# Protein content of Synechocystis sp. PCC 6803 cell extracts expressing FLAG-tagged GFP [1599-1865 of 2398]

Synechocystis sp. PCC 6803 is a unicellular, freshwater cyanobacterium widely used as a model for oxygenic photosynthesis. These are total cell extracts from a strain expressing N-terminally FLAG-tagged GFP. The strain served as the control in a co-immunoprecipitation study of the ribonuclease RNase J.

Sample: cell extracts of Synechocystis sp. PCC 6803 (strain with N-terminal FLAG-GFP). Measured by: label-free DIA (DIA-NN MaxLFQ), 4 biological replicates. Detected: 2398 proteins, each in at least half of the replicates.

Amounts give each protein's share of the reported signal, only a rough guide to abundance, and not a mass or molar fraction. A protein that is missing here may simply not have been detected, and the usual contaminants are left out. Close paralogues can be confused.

gene_name,protein_id,description,share (ppm),seen_in
sll8012,Q6ZE80,Transcriptional regulator,20,4/4
pntB,P73500,NAD(P) transhydrogenase subunit beta,20,4/4
sll0178,Q55359,Sll0178 protein,20,4/4
slr1861,P73611,Slr1861 protein,20,4/4
slr1572,P74605,Slr1572 protein,20,4/4
slr2004,P73837,Slr2004 protein,20,4/4
slr1593,P72971,Slr1593 protein,20,4/4
slr0688,P72959,Slr0688 protein,20,4/4
sll5075,Q6ZEQ5,Sll5075 protein,20,4/4
sll0160,Q55570,Sll0160 protein,20,4/4
cph1,Q55168,Phytochrome-like protein Cph1,20,4/4
ssr1527,P74768,Molybdopterin synthase sulfur carrier subunit,20,4/4
ama,P74654,N-acyl-L-amino acid amidohydrolase,20,4/4
crtO,Q55808,B-carotene ketolase,20,4/4
sll1280,P73529,Sll1280 protein,20,4/4
ssr1853,P72639,Ssr1853 protein,19,4/4
sll0777,Q55957,Sll0777 protein,19,4/4
sll1582,P73197,Sll1582 protein,19,4/4
slr1644,P74366,Slr1644 protein,19,4/4
sll1902,P73835,Sll1902 protein,19,4/4
sll1220,P74025,Potential NAD-reducing hydrogenase subunit,19,4/4
glcF,P73119,Glycolate oxidase iron-sulfur subunit,19,4/4
ams1,Q55528,Alpha-mannosidase,19,4/4
ureD,P73047,Urease accessory protein UreD,19,4/4
slr1100,P72744,Slr1100 protein,19,4/4
phoU,P72686,Phosphate-specific transport system accessory protein PhoU homolog,19,4/4
sll1687,P73713,Sll1687 protein,19,4/4
slr0592,P74735,Slr0592 protein,19,4/4
sll0833,Q55416,OppC in a binding protein-dependent transport system,19,4/4
slr0439,Q55127,Slr0439 protein,19,4/4
dnaJ2,P73097,Chaperone protein DnaJ 2,19,4/4
sll1446,P74206,Sll1446 protein,19,4/4
sll0412,Q55115,UPF0754 thylakoid membrane protein sll0412,19,4/4
sll1135,P73476,Sll1135 protein,19,4/4
sll5048,Q6ZET2,Sll5048 protein,19,4/4
slr0967,P72857,Slr0967 protein,19,4/4
slr1690,P74291,Slr1690 protein,19,4/4
sll0260,P74409,UPF0053 protein sll0260,19,4/4
sll1848,P74498,1-acyl-sn-glycerol-3-phosphate acyltransferase,19,4/4
sll1284,P73192,Serine esterase,19,4/4
slr1704,P73207,Slr1704 protein,19,4/4
sll0737,O06944,Sll0737 protein,19,4/4
tsaD,P74034,tRNA N6-adenosine threonylcarbamoyltransferase,19,4/4
ubiX,P72743,Flavin prenyltransferase UbiX,19,4/4
sucD,P74286,Succinyl-CoA synthetase,19,4/4
dacA,Q55483,Diadenylate cyclase,19,4/4
slr1272,P74184,Slr1272 protein,19,4/4
cmpA,Q55460,Bicarbonate-binding protein CmpA,19,4/4
slr1094,P72737,Slr1094 protein,19,4/4
slr2019,P73239,ABC transporter,19,4/4
slr2044,P73086,ABC transporter,19,4/4
aroH,Q55869,Chorismate mutase AroH,19,4/4
sll1764,P73641,Sll1764 protein,18,4/4
sll0910,P74321,Sll0910 protein,18,4/4
slr5126,Q6ZEK4,Uncharacterized protein,18,4/4
slr1189,P74718,Slr1189 protein,18,4/4
sll0175,Q55555,Putative ORF1,18,4/4
ccsA,P72978,Cytochrome c biogenesis protein CcsA,18,4/4
slr0503,Q55823,Ycf66-like protein,18,4/4
psaC,P32422,Photosystem I iron-sulfur center,18,4/4
sll1956,P73813,Sll1956 protein,18,4/4
slr1413,P72727,Slr1413 protein,18,4/4
sll0644,P72953,Esterase,18,4/4
recG,Q55681,ATP-dependent DNA helicase RecG,18,4/4
slr1415,P72729,Slr1415 protein,18,4/4
sll1276,P73533,ABC transporter,18,4/4
MgdE,P74167,Monoglucosyldiacylglycerol epimerase,18,4/4
slr0727,P72671,Slr0727 protein,18,4/4
slr0867,P73763,Slr0867 protein,18,4/4
truA,P73295,tRNA pseudouridine synthase A,18,4/4
sll5066,Q6ZER4,Sll5066 protein,18,4/4
ssr1766,P72914,Ssr1766 protein,18,4/4
slr1913,P73109,Slr1913 protein,18,4/4
slr6050,Q6YRV4,site-specific DNA-methyltransferase (adenine-specific),18,4/4
ycf45,P72964,Ycf45 protein,18,4/4
sll0451,P74676,UPF0039 protein sll0451,18,4/4
sll0577,P74725,Sll0577 protein,18,4/4
slr1087,P72923,Slr1087 protein,18,4/4
slr0615,Q55856,ABC transporter,18,4/4
sll0005,Q55680,Uncharacterized protein sll0005,18,4/4
slr1597,P72976,Slr1597 protein,18,4/4
sll1151,P73791,Sll1151 protein,18,4/4
sasA,Q55630,Adaptive-response sensory kinase SasA,18,4/4
mnmG,Q55694,tRNA uridine 5-carboxymethylaminomethyl modification enzyme MnmG,18,4/4
trpE2,P74130,Anthranilate synthase component I-like protein,18,4/4
recN,P74374,DNA repair protein RecN,18,4/4
sll0723,P74647,Sll0723 protein,18,4/4
lytR,P74136,Membrane bound protein LytR,18,4/4
slr0377,Q55591,Slr0377 protein,18,4/4
sll0312,Q55652,OppB in a binding protein-dependent transport system,18,4/4
slr1431,P74540,Slr1431 protein,18,4/4
slr0060,Q55151,Slr0060 protein,18,4/4
sll0565,P74742,Sll0565 protein,17,4/4
slr0816,P74049,Slr0816 protein,17,4/4
sll1768,P73631,OppB in a binding protein-dependent transport system,17,4/4
mrnC,P74327,Mini-ribonuclease 3,17,4/4
rsmG,Q55787,Ribosomal RNA small subunit methyltransferase G,17,4/4
sll0752,Q55627,Sll0752 protein,17,4/4
slr0935,P74300,Slr0935 protein,17,4/4
slr1865,P73615,Slr1865 protein,17,4/4
sll1400,P72615,Sll1400 protein,17,4/4
sll1888,P74115,histidine kinase,17,4/4
slr1752,P73459,Slr1752 protein,17,4/4
tatA,P73435,Sec-independent protein translocase protein TatA,17,4/4
slr1421,P74525,Slr1421 protein,17,4/4
slr1919,P73121,Uncharacterized protein slr1919,17,4/4
sll1516,P72974,Sll1516 protein,17,4/4
sll1293,P73174,Sll1293 protein,17,4/4
slr1681,P74276,Slr1681 protein,17,4/4
sll0641,P72957,Sll0641 protein,17,4/4
ssl0438,P73901,50S ribosomal protein L12 honologue,17,4/4
sll0085,Q55795,Sll0085 protein,17,4/4
sll0888,Q55360,Sll0888 protein,17,4/4
sll0192,Q55704,Sll0192 protein,17,4/4
sll1193,P72833,Sll1193 protein,17,4/4
slr1660,P74661,Slr1660 protein,17,4/4
slr2122,P73989,Slr2122 protein,17,4/4
slr1428,P74536,Slr1428 protein,17,4/4
ssl2717,P74146,Ssl2717 protein,17,4/4
slr1771,P73052,Slr1771 protein,17,4/4
slr1162,P74237,Slr1162 protein,17,4/4
slr1880,P73647,Slr1880 protein,17,4/4
sll1620,P73730,Sll1620 protein,17,4/4
rffM,P74183,UDP-N-acetyl-D-mannosaminuronic acid transferase,17,4/4
slr1376,P73156,Slr1376 protein,16,4/4
sll1247,P45451,Uncharacterized protein sll1247,16,4/4
gdmH,P73270,Guanidine hydrolase,16,4/4
slr6101,Q6YRQ3,Slr6101 protein,16,4/4
cbbZp,P73525,Phosphoglycolate phosphatase,16,4/4
slr7014,Q6ZEI4,CRISPR-associated protein Cas6 C-terminal domain-containing protein,16,4/4
slr7013,Q6ZEI5,Slr7013 protein,16,4/4
slr0594,P74738,Slr0594 protein,16,4/4
arsA,P73808,Arsenical resistance operon repressor,16,4/4
slr1230,P73475,Universal stress protein Slr1230,16,4/4
slr1210,P73361,Slr1210 protein,16,4/4
sll1971,P73369,Sll1971 protein,16,4/4
sll1878,P74127,ABC transporter,16,4/4
frpC,P73019,Iron-regulated protein,16,4/4
sll1699,P73693,Extracellular solute-binding protein,16,4/4
malK,P73468,Cytoplasmic membrane protein for maltose uptake,16,4/4
ddpX,P74268,D-alanyl-D-alanine dipeptidase,16,4/4
slr0544,Q55490,ABC transporter,16,4/4
sll1531,P74356,Sll1531 protein,16,4/4
sll0703,P72678,Sll0703 protein,16,4/4
parC,P73077,DNA topoisomerase 4 subunit A,16,4/4
todF,P73490,"2-hydroxy-6-oxohepta-2,4-dienoate hydrolase",16,4/4
sll0981,P73153,Sll0981 protein,16,4/4
slr7073,Q6ZEC5,Slr7073 protein,16,4/4
slr1907,P73102,Slr1907 protein,16,4/4
spkF,P73469,Serine/threonine-protein kinase F,16,4/4
slr1243,P73770,Slr1243 protein,16,4/4
slr0541,Q55488,Slr0541 protein,16,4/4
slr2099,P73927,histidine kinase,16,4/4
slr0971,P72863,Slr0971 protein,16,4/4
phaP,P73545,Phasin PhaP,16,4/4
slr0386,Q55601,Slr0386 protein,15,4/4
sll0294,Q55546,Sll0294 protein,15,4/4
sll0736,P74629,Sll0736 protein,15,4/4
sll1924,P73234,Sll1924 protein,15,4/4
sll7044,Q6ZEF4,Sll7044 protein,15,4/4
ssl0294,P74786,UPF0426 protein ssl0294,15,4/4
slr2045,P73087,Uncharacterized membrane protein slr2045,15,4/4
slr0168,Q55549,Slr0168 protein,15,4/4
sll0295,Q55543,Sll0295 protein,15,4/4
sll0729,P74637,site-specific DNA-methyltransferase (adenine-specific),15,4/4
cry,P77967,Cryptochrome DASH,15,4/4
sll0501,Q55487,Uncharacterized glycosyltransferase sll0501,15,4/4
rsmA,P72666,Ribosomal RNA small subunit methyltransferase A,15,4/4
sll1995,P73996,Sll1995 protein,15,4/4
slr0784,Q55632,Slr0784 protein,15,4/4
slr0262,P73877,Slr0262 protein,15,4/4
rfbF,P72885,Alpha-D-glucose-1-phosphate cytidylyltransferase,15,4/4
sll1905,P73828,histidine kinase,15,4/4
sll1623,P73725,ABC transporter,15,4/4
cobN,P73362,CobN protein,15,4/4
ssl8003,Q6ZE89,Uncharacterized protein,15,4/4
sll0508,Q55479,Sll0508 protein,15,4/4
slr1149,P73278,ABC transporter,15,4/4
sll0063,Q55147,Putative transport protein sll0063,15,4/4
sll1608,P73845,Sll1608 protein,15,4/4
slr1033,P73143,Slr1033 protein,15,4/4
slr1032,P73142,Slr1032 protein,15,4/4
sll1119,P73341,Uncharacterized protein sll1119,15,4/4
slr1063,P72899,Slr1063 protein,15,4/4
slr0366,Q55583,Slr0366 protein,15,4/4
slr1203,P73353,Slr1203 protein,15,4/4
slr1547,P73433,Slr1547 protein,15,4/4
slr7011,Q6ZEI7,CRISPR-associated protein Csc3,15,4/4
slr1959,P74097,Slr1959 protein,15,4/4
slr0081,Q55802,OmpR subfamily,15,4/4
slr1932,P74484,Slr1932 protein,14,4/4
sll0676,Q55966,Sll0676 protein,14,4/4
slr2125,P73992,Slr2125 protein,14,4/4
slr1983,P74139,Regulatory components of sensory transduction system,14,4/4
sll0281,Q55916,Sll0281 protein,14,4/4
sll1871,P74137,histidine kinase,14,4/4
sll0237,P73900,Sll0237 protein,14,4/4
slr1677,P74265,Lipid-A-disaccharide synthase,14,4/4
rsmI,P74038,Ribosomal RNA small subunit methyltransferase I,14,4/4
sll1396,P72619,Sll1396 protein,14,4/4
sll5035,Q6ZEU5,ArsR family transcriptional regulatory protein,14,4/4
sll0296,Q55539,Unidentified open reading frame,14,4/4
cyaA,P73823,Adenylate cyclase,14,4/4
sll0318,Q57473,Sll0318 protein,14,4/4
sll1374,P74168,Uncharacterized symporter sll1374,14,4/4
slr1826,P73383,Slr1826 protein,14,4/4
tgt,Q55983,Queuine tRNA-ribosyltransferase,14,4/4
cimA,P74269,(R)-citramalate synthase,14,4/4
sll1686,P72766,Sll1686 protein,14,4/4
sll1159,P73776,Sll1159 protein,14,4/4
sphS,Q55586,histidine kinase,14,4/4
ssl1911,P73124,Ssl1911 protein,14,3/4
act,Q79EF3,Acetyltransferase,14,4/4
slr1902,P73330,Transposase,14,4/4
ispD,P74323,2-C-methyl-D-erythritol 4-phosphate cytidylyltransferase,14,4/4
sll0072,Q55133,Sll0072 protein,14,4/4
sll1730,P73396,Sll1730 protein,14,4/4
sll0931,P72868,Sll0931 protein,14,4/4
slr1464,P74557,UPF0026 protein slr1464,14,4/4
slr1127,P72654,Slr1127 protein,14,4/4
sps,Q55440,Sucrose phosphate synthase,14,4/4
slr1971,P74114,Slr1971 protein,14,4/4
im30,P74717,Chloroplast membrane-associated 30 kD protein,14,4/4
slr6097,Q6YRQ7,Type I site-specific deoxyribonuclease,14,4/4
sll0744,Q55989,Sll0744 protein,14,4/4
slr1213,P73364,AraC subfamily,14,4/4
slr2098,P73926,histidine kinase,14,4/4
slr6096,Q6YRQ8,Slr6096 protein,14,4/4
sll1534,P74348,Sll1534 protein,14,4/4
sll0477,Q55834,Putative biopolymer transport protein ExbB-like 1,14,4/4
uvrC,P73580,UvrABC system protein C,14,4/4
slr1608,P73001,Uncharacterized protein slr1608,14,4/4
slr0364,Q55582,Slr0364 protein,14,4/4
hypB,P74218,Hydrogenase maturation factor HypB,14,4/4
hemD,Q55562,uroporphyrinogen-III C-methyltransferase,14,4/4
slr2030,P73255,Slr2030 protein,14,4/4
slr0681,P72945,Slr0681 protein,14,4/4
icfG,P37979,Protein IcfG,13,4/4
sll0855,P73745,Sll0855 protein,13,4/4
panD,Q55382,Aspartate 1-decarboxylase,13,4/4
slr0303,Q55907,Slr0303 protein,13,4/4
sll0659,Q55984,Sll0659 protein,13,4/4
slr1906,P73101,Slr1906 protein,13,4/4
sll7065,Q6ZED3,DUF324 domain-containing protein,13,4/4
slr8015,Q6ZE77,ParA family plasmid partitioning protein,13,4/4
entC,P74053,isochorismate synthase,13,4/4
slr0729,P72673,Thylakoid-associated protein slr0729,13,4/4
slr5024,Q6ZEV6,Slr5024 protein,13,4/4
dnaJ,P72803,DnaJ protein,13,4/4
slr1875,P73633,Uncharacterized protein slr1875,13,4/4
slr1978,P74129,Slr1978 protein,13,4/4
slr1568,P74600,Slr1568 protein,13,4/4
sll0142,P74461,Cation or drug efflux system protein,13,4/4
cysE,P74089,Serine acetyltransferase,13,4/4
slr6110,Q6YRP4,Slr6110 protein,13,4/4
slr0291,P74412,Slr0291 protein,13,4/4
slr1789,P72789,Slr1789 protein,13,4/4
slr1629,P74346,Uncharacterized RNA pseudouridine synthase slr1629,13,4/4
sll0564,P74743,Sll0564 protein,13,4/4
cbiL,P73644,S-adenosyl-methionine: precorrin-2 methyltransferase,13,4/4
sll1442,P74209,Sll1442 protein,13,4/4
slr0211,Q55784,Slr0211 protein,13,4/4
ribF,P73651,Bifunctional riboflavin kinase/FMN adenylyltransferase,13,4/4
slr1840,P73408,Uncharacterized protein slr1840,13,4/4
slr1972,P74117,Uncharacterized PIN and TRAM-domain containing protein slr1972,13,4/4
slr1773,P72768,Slr1773 protein,13,4/4
slr1927,P74479,Slr1927 protein,13,4/4